**Arabidopsis thaliana ABC transporter I family member 10 (ABCI10)**

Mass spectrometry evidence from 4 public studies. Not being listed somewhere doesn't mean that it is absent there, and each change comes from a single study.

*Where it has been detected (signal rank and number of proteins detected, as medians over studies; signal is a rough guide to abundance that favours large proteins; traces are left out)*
- seedling — no. 3300 of 5600 (2 studies, 2800 to 3700)
- shoot — no. 3400 of 6100 (2 studies, 2900 to 4000)
- whole plant — no. 6200 of 10000 (1 study)